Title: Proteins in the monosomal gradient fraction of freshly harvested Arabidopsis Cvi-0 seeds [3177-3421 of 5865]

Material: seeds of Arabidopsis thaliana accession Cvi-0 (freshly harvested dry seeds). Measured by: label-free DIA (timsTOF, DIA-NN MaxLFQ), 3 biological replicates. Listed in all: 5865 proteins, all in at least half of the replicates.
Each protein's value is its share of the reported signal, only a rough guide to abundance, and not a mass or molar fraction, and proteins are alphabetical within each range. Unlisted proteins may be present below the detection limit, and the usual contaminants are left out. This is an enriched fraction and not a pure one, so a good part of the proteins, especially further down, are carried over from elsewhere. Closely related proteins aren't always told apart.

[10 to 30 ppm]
4CLL7 (4-coumarate--CoA ligase-like 7): annotated in: peroxisome; AAP19-2/AAP19-1 (AP-1 complex subunit sigma-2): annotated in: Golgi and cytoplasmic vesicle; AHB1 (Anaerobic nitrite reductase AHB1): annotated in: cytoplasm and nucleus; AHB2 (Anaerobic nitrite reductase AHB2): annotated in: cytoplasm and nucleus; AHL11 (AT-hook motif nuclear-localized protein 11): annotated in: nucleus; ALDH22A1 (Aldehyde dehydrogenase 22A1): annotated in: secreted; ALT3 (Acyl-acyl carrier protein thioesterase ATL3, chloroplastic): annotated in: plastid and chloroplast; AMPD (AMP deaminase): annotated in: membrane and microsome membrane; AMY1 (Alpha-amylase 1): annotated in: secreted and extracellular space; AP22.38 (G-protein coupled receptor); APY2 (Apyrase 2): annotated in: Golgi and membrane; ASY2 (Meiosis-specific protein ASY2): annotated in: chromosome and nucleus; At1g01350 (Zinc finger CCCH domain-containing protein 1); At1g04340 (At1g04340/F19P19_23); At1g04970 (Putative BPI/LBP family protein At1g04970).
At1g18180 (3-oxo-5-alpha-steroid 4-dehydrogenase (DUF1295)); At1g19690 (At1g19690); At1g20970 (Calponin-like domain protein); At1g29840 (Alpha/beta-Hydrolases superfamily protein); At1g30470 (SIT4 phosphatase-associated family protein); At1g30680 (Twinkle homolog protein, chloroplastic/mitochondrial): annotated in: plastid and chloroplast; At1g31850 (Probable methyltransferase PMT20): annotated in: Golgi; At1g44770 (At1g44770); At1g52360 (Coatomer subunit beta'-2): annotated in: cytoplasm and Golgi; At1g60070 (AP-1 complex subunit gamma-2): annotated in: Golgi and cytoplasmic vesicle; At1g63420 (Glycosyltransferase); At1g63660 (GMP synthase [glutamine-hydrolyzing]); At1g71810 (Uncharacterized aarF domain-containing protein kinase At1g71810, chloroplastic): annotated in: plastid and chloroplast; At1g78140 (Uncharacterized methyltransferase At1g78140, chloroplastic): annotated in: plastid and chloroplast; At1g78800 (Alpha-1,3/1,6-mannosyltransferase ALG2).
At2g01410 (NHL domain-containing protein); At2g16710 (Iron-sulfur assembly protein IscA-like 1, mitochondrial): annotated in: mitochondrion; At2g19160 (At2g19160); At2g25730 (Zinc finger FYVE domain protein); At2g27260 (At2g27260/F12K2.16); At2g32040 (Folate-biopterin transporter 1, chloroplastic): annotated in: plastid and chloroplast; At2g32450 (Uncharacterized TPR repeat-containing protein At2g32450); At2g37400 (At2g37400); At2g39630 (dolichyl-phosphate beta-glucosyltransferase); At2g40280 (Probable methyltransferase PMT23): annotated in: Golgi; At2g40980 (Protein kinase superfamily protein); At2g45060 (Alanine-tRNA ligase); At2g47780 (REF/SRPP-like protein At2g47780); At3g04180 (Germin-like protein subfamily 1 member 4): annotated in: secreted and extracellular space; At3g05900 (Neurofilament protein-like protein).
At3g13160 (Small ribosomal subunit protein mS79 (rPPR3b)): annotated in: mitochondrion; At3g13560 (Glucan endo-1,3-beta-glucosidase 4): annotated in: cell membrane; At3g17900 (AT3g17900/MEB5_12); At3g21540 (Transducin family protein / WD-40 repeat family protein); At3g32930 (6,7-dimethyl-8-ribityllumazine synthase); At3g57940 (RNA cytidine acetyltransferase 2): annotated in: nucleus and nucleolus; At3g62010 (Metal ion-binding protein); At4g00560 (NAD(P)-binding Rossmann-fold superfamily protein); At4g02530 (Thylakoid lumenal 16.5 kDa protein, chloroplastic): annotated in: plastid and chloroplast; At4g12680 (Expressed protein); At4g17550 (Putative glycerol-3-phosphate transporter 4): annotated in: membrane; At4g18030 (Probable methyltransferase PMT14): annotated in: Golgi; At4g33140 (AT4g33140/F4I10_70); At4g35335 (CMP-sialic acid transporter 4): annotated in: Golgi; At4g40050 (Signal transducer, putative (DUF3550/UPF0682)).
At5g10740/WIN2 (Probable protein phosphatase 2C 69); At5g10830 (At5g10830); At5g11420 (BIIDXI-like protein At5g11420): annotated in: secreted and cell wall; At5g12940 (Leucine-rich repeat (LRR) family protein); At5g14170 (SWI/SNF complex component SNF12 homolog): annotated in: nucleus; At5g16210 (AT5g16210/T21H19_130); At5g21105 (L-ascorbate oxidase); At5g23250 (Succinate--CoA ligase [ADP-forming] subunit alpha-2, mitochondrial): annotated in: mitochondrion; At5g24165 (At5g24165); At5g24460 (RING-H2 zinc finger protein); At5g24970 (Protein kinase superfamily protein); At5g25820 (Exostosin family protein); At5g58480 (Glucan endo-1,3-beta-glucosidase 9): annotated in: secreted and cell wall; ATS3A (Embryo-specific protein ATS3A): annotated in: secreted; BCA1 (Beta carbonic anhydrase 1, chloroplastic): annotated in: plastid and chloroplast.
BIG1 (Brefeldin A-inhibited guanine nucleotide-exchange protein 1): annotated in: cytoplasm and cytosol; BLP3 (AT3g56130/F18O21_90); BRN1 (RNA-binding protein BRN1): annotated in: cytoplasm; BRR2C (DExH-box ATP-dependent RNA helicase DExH14): annotated in: nucleus; C50 (Chaperone protein dnaJ 50): annotated in: endoplasmic reticulum; C7A10.830 (Alpha/beta-Hydrolases superfamily protein); CAR10 (Protein C2-DOMAIN ABA-RELATED 10): annotated in: cell membrane and nucleus; CBP20 (Nuclear cap-binding protein subunit 2): annotated in: nucleus and cytoplasm; CDSP32 (Thioredoxin-like protein CDSP32, chloroplastic): annotated in: plastid and chloroplast; CLPB4 (Chaperone protein ClpB4, mitochondrial): annotated in: mitochondrion; CLPT1 (ATP-dependent Clp protease ATP-binding subunit CLPT1, chloroplastic): annotated in: plastid and chloroplast; CPK5/CPK6 (Calcium-dependent protein kinase 5): annotated in: membrane; CPN60B2 (Chaperonin 60 subunit beta 2, chloroplastic): annotated in: plastid and chloroplast; CRD1 (Magnesium-protoporphyrin IX monomethyl ester [oxidative] cyclase, chloroplastic): annotated in: plastid and chloroplast; CRWN1 (Protein CROWDED NUCLEI 1): annotated in: nucleus and nucleoplasm.
CSN5A (COP9 signalosome complex subunit 5a): annotated in: cytoplasm and nucleus; CYP71B26 (Cytochrome P450 71B26): annotated in: membrane; DDL (FHA domain-containing protein DDL): annotated in: nucleus; DEGP14 (Putative protease Do-like 14); DEK1 (DEK domain-containing chromatin-associated protein 1): annotated in: nucleus and nucleolus; DL4195C (2-oxoglutarate (2OG) and Fe(II)-dependent oxygenase superfamily protein); DL4720W (At4g17370); DPE1 (4-alpha-glucanotransferase DPE1, chloroplastic/amyloplastic): annotated in: plastid and chloroplast; DPL1 (Sphingosine-1-phosphate lyase): annotated in: endoplasmic reticulum; DSK2A (Ubiquitin domain-containing protein DSK2a): annotated in: nucleus and cytoplasm; DSP4 (Phosphoglucan phosphatase DSP4, chloroplastic): annotated in: plastid and chloroplast; EDA30 (Protein EMBRYO SAC DEVELOPMENT ARREST 30): annotated in: membrane; EIF4B1 (Eukaryotic translation initiation factor 4B1): annotated in: nucleus; EMB2444 (Splicing factor 3B subunit 4); EMB3004 (Bifunctional 3-dehydroquinate dehydratase/shikimate dehydrogenase, chloroplastic): annotated in: plastid and chloroplast.
ENODL10 (Early nodulin-like protein 10); EPSPS (3-phosphoshikimate 1-carboxyvinyltransferase); EXO70F1 (Exocyst subunit Exo70 family protein); F9K21.210 (RNA binding (RRM/RBD/RNP motifs) family protein); FATA (Oleoyl-acyl carrier protein thioesterase 1, chloroplastic): annotated in: plastid and chloroplast; FATA2 (Oleoyl-acyl carrier protein thioesterase 2, chloroplastic): annotated in: plastid and chloroplast; FKBP20-1 (Peptidyl-prolyl cis-trans isomerase FKBP20-1); FQR1 (NAD(P)H dehydrogenase (quinone) FQR1): annotated in: cell membrane; FTRA2 (Ferredoxin/thioredoxin reductase subunit A (Variable subunit) 2); GA2 (Ent-kaur-16-ene synthase, chloroplastic): annotated in: plastid and chloroplast; GALAK (Galacturonokinase); GAUT8 (Galacturonosyltransferase 8): annotated in: Golgi; GEM (GLABRA2 expression modulator); GN (ARF guanine-nucleotide exchange factor GNOM): annotated in: cytoplasm and cytosol; gpmA1 (2,3-bisphosphoglycerate-dependent phosphoglycerate mutase 1): annotated in: plastid and chloroplast.
GPX1 (Phospholipid hydroperoxide glutathione peroxidase 1, chloroplastic): annotated in: plastid and chloroplast; GPX5 (Probable glutathione peroxidase 5): annotated in: cell membrane; GSTL2 (Glutathione S-transferase L2, chloroplastic): annotated in: plastid and chloroplast; GYRBC (DNA gyrase subunit B, chloroplastic): annotated in: plastid and chloroplast; HAL3A (Phosphopantothenoylcysteine decarboxylase); HIT4 (Protein HEAT INTOLERANT 4): annotated in: nucleus and nucleolus; HLP (Large ribosomal subunit protein uL14mz): annotated in: mitochondrion; HRD3B/HRD3A (ERAD-associated E3 ubiquitin-protein ligase component HRD3B); HXK2 (Hexokinase-2): annotated in: mitochondrion; IDH6 (Isocitrate dehydrogenase [NAD] catalytic subunit 6, mitochondrial): annotated in: mitochondrion; ILL4 (IAA-amino acid hydrolase ILR1-like 4): annotated in: endoplasmic reticulum; IMDH2 (3-isopropylmalate dehydrogenase 2, chloroplastic): annotated in: plastid and chloroplast; INVA (Alkaline/neutral invertase A, mitochondrial): annotated in: mitochondrion; IPK (Isopentenyl phosphate kinase): annotated in: cytoplasm and cytosol; IPK1 (Inositol-pentakisphosphate 2-kinase).
IPK2b (Inositol polyphosphate multikinase beta): annotated in: nucleus; KDSB (3-deoxy-manno-octulosonate cytidylyltransferase, mitochondrial): annotated in: mitochondrion; KEU (SNARE-interacting protein KEULE): annotated in: cytoplasm and membrane; KLCR1 (Protein KINESIN LIGHT CHAIN-RELATED 1): annotated in: cytoplasm and cytoskeleton; KOC1 (Protein KINASE OF THE OUTER CHLOROPLAST MEMBRANE 1): annotated in: plastid and chloroplast; LA1 (La protein 1): annotated in: nucleus and nucleoplasm; LCV2 (Protein LIKE COV 2): annotated in: membrane; LIP5 (Protein HOMOLOG OF MAMMALIAN LYST-INTERACTING PROTEIN 5): annotated in: cytoplasm and endosome membrane; LON1 (Lon protease homolog 1, mitochondrial): annotated in: mitochondrion; MAC9.6 (Stress up-regulated Nod 19 protein); MBG8.14 (Inositol-1,4,5-trisphosphate 5-phosphatase); MCCB (Methylcrotonoyl-CoA carboxylase beta chain, mitochondrial): annotated in: mitochondrion; MCTP5 (Multiple C2 domain and transmembrane region protein 5): annotated in: endoplasmic reticulum; MJB24.14 (glucose-6-phosphate 1-epimerase); MJC20.7 (Metal-dependent protein hydrolase).
MNS1 (Mannosyl-oligosaccharide 1,2-alpha-mannosidase MNS1): annotated in: Golgi; MRF2 (MA3 DOMAIN-CONTAINING TRANSLATION REGULATORY FACTOR 2): annotated in: nucleus and cytoplasm; MRF4 (MA3 DOMAIN-CONTAINING TRANSLATION REGULATORY FACTOR 4): annotated in: nucleus and cytoplasm; MRO11.4 (At5g23920); MTACP2 (Acyl carrier protein 2, mitochondrial): annotated in: mitochondrion; MTERF13 (At1g61990/F8K4_18); MTPC3 (Putative metal tolerance protein C3): annotated in: vacuole; MTV1 (Protein MODIFIED TRANSPORT TO THE VACUOLE 1): annotated in: Golgi and cytoplasmic vesicle; MXC9.20 (At5g12240); MXC9.22 (AT5g12260/MXC9_22); MYJ24.15 (Zinc finger, C3HC4 type (RING finger) family protein); NAD-ME2 (NAD-dependent malic enzyme 2, mitochondrial): annotated in: mitochondrion; NAT3 (Nucleobase-ascorbate transporter 3): annotated in: membrane; NDP1 (At5g02130); NLP2 (Deaminated glutathione amidase, chloroplastic/cytosolic): annotated in: plastid and chloroplast.
NUCL1 (Nucleolin 1): annotated in: nucleus and nucleolus; NUDT19 (Nudix hydrolase 19, chloroplastic): annotated in: plastid and chloroplast; OEP64 (Outer envelope protein 64, chloroplastic): annotated in: plastid and chloroplast; OPT7 (Oligopeptide transporter 7): annotated in: membrane; OTU2 (OVARIAN TUMOR DOMAIN-containing deubiquitinating enzyme 2); P4H2 (Prolyl 4-hydroxylase 2): annotated in: endoplasmic reticulum and Golgi; P4H5 (Prolyl 4-hydroxylase 5): annotated in: endoplasmic reticulum and Golgi; PATL2 (Patellin-2): annotated in: membrane and cytoplasm; PEP (RNA-binding KH domain-containing protein PEPPER): annotated in: nucleus; PES1 (Phytyl ester synthase 1, chloroplastic): annotated in: plastid and chloroplast; PEX14 (Peroxisomal membrane protein PEX14): annotated in: peroxisome; PGPS1 (CDP-diacylglycerol--glycerol-3-phosphate 3-phosphatidyltransferase 1, chloroplastic/mitochondrial): annotated in: plastid and chloroplast; PHYD (Phytochrome D); PLT6 (Probable polyol transporter 6): annotated in: membrane; PME31 (Pectinesterase 31).
PPA2 (Soluble inorganic pyrophosphatase 2): annotated in: cytoplasm; PPC4-2 (Probable protein phosphatase 2C 21); PPOX1 (Protoporphyrinogen oxidase 1, chloroplastic): annotated in: plastid and chloroplast; PRP31 (U4/U6 small nuclear ribonucleoprotein Prp31 homolog): annotated in: nucleus and cajal body; PSD3 (Phosphatidylserine decarboxylase proenzyme 3): annotated in: endoplasmic reticulum; PSP (Phosphoserine phosphatase, chloroplastic): annotated in: plastid and chloroplast; PSRP5 (Large ribosomal subunit protein cL37): annotated in: plastid and chloroplast; PTAC14 (Protein PLASTID TRANSCRIPTIONALLY ACTIVE 14): annotated in: plastid and chloroplast; PTAC17 (At1g80480); QSOX1 (Sulfhydryl oxidase 1): annotated in: secreted and cell wall; RABG3A (Ras-related protein RABG3a): annotated in: cell membrane; RAD52-1 (DNA repair RAD52-like protein 1, mitochondrial): annotated in: mitochondrion and nucleus; RBP45A (Polyadenylate-binding protein RBP45A): annotated in: nucleus; REP (Rab escort protein 1): annotated in: cytoplasm; RFNR1 (Ferredoxin--NADP reductase, root isozyme 1, chloroplastic): annotated in: plastid and chloroplast.
RGLG4 (E3 ubiquitin-protein ligase RGLG4): annotated in: cytoplasm and nucleus; RLP51 (Receptor-like protein 51): annotated in: cell membrane; RPL13AC (Large ribosomal subunit protein uL13x); RPL21M (Large ribosomal subunit protein bL21m): annotated in: mitochondrion; rpoC2 (DNA-directed RNA polymerase subunit beta''): annotated in: plastid and chloroplast; RPP3A (Large ribosomal subunit protein P3z); RTE1 (Protein REVERSION-TO-ETHYLENE SENSITIVITY1): annotated in: endoplasmic reticulum and Golgi; SAE1B-1/SAE1B-2 (SUMO-activating enzyme subunit 1B-1): annotated in: nucleus; SBT1.6 (Subtilisin-like protease SBT1.6); SDR3a (Short-chain dehydrogenase reductase 3a); SEH1 (Protein SEH1): annotated in: nucleus and cytoplasm; SEI1 (Seipin-1): annotated in: endoplasmic reticulum; SHM7 (Serine hydroxymethyltransferase 7): annotated in: cytoplasm; SIRB (Sirohydrochlorin ferrochelatase, chloroplastic): annotated in: plastid and chloroplast; SMC3 (Structural maintenance of chromosomes protein 3): annotated in: nucleus and cytoplasm.
SOT15 (Cytosolic sulfotransferase 15): annotated in: cytoplasm; SPK1 (Guanine nucleotide exchange factor SPIKE 1): annotated in: cytoplasm and endoplasmic reticulum; SPPL4 (Signal peptide peptidase-like 4): annotated in: endosome membrane; SR (Serine racemase); SS3 (Starch synthase 3, chloroplastic/amyloplastic): annotated in: plastid and chloroplast; SSB2 (Nucleic acid-binding, OB-fold-like protein); SSL8 (Protein STRICTOSIDINE SYNTHASE-LIKE 8): annotated in: vacuole; STT3A (Dolichyl-diphosphooligosaccharide--protein glycosyltransferase subunit STT3A): annotated in: endoplasmic reticulum; SUC4 (Sucrose transport protein SUC4): annotated in: cell membrane; SYP43 (Syntaxin-43): annotated in: Golgi; T18N14.110 (Pulmonary surfactant-associated protein B); T5N23_120 (Dentin sialophosphoprotein-like protein); TBL13 (Protein trichome birefringence-like 13): annotated in: membrane; TBL23 (Protein trichome birefringence-like 23): annotated in: membrane; TFB2 (General transcription and DNA repair factor IIH subunit TFB2): annotated in: nucleus.
TH1 (Thiamine biosynthetic bifunctional enzyme TH1, chloroplastic): annotated in: plastid and chloroplast; TOM2AH1 (Tetraspanin-20): annotated in: membrane and vacuole; TRM11 (tRNA (guanine(10)-N(2))-methyltransferase); TTRAPPC2(L) (Trafficking protein particle complex subunit 2-like protein); UGLYAH ((S)-ureidoglycine aminohydrolase): annotated in: endoplasmic reticulum; UGT71C5 (UDP-glycosyltransferase 71C5); UGT75B1 (UDP-glycosyltransferase 75B1): annotated in: cytoplasm and perinuclear region; UGT91B1 (UDP-glycosyltransferase 91B1); UKL2 (Uridine/cytidine kinase UKL1, chloroplastic): annotated in: plastid and chloroplast; VAMP712 (Vesicle-associated membrane protein 712): annotated in: vacuole and prevacuolar compartment membrane; VAMP724 (Vesicle-associated membrane protein 724): annotated in: cell membrane and early endosome membrane; VIP1/VIP2 (Inositol hexakisphosphate and diphosphoinositol-pentakisphosphate kinase VIP1): annotated in: cytoplasm and cytosol; VPS3 (Vacuolar sorting protein 3): annotated in: endosome membrane and cytoplasm; VPS32.2 (Vacuolar protein sorting-associated protein 32 homolog 2): annotated in: endosome; VPS33 (Vacuolar protein-sorting-associated protein 33 homolog): annotated in: vacuole and prevacuolar compartment membrane.
VPS34 (Phosphatidylinositol 3-kinase VPS34); Y3IP1 (Ycf3-interacting protein 1, chloroplastic): annotated in: plastid and chloroplast; YUP8H12.12 (At1g05270); ZFWD1 (Zinc finger CCCH domain-containing protein 48); ZTP29 (Zinc transporter ZTP29): annotated in: endoplasmic reticulum.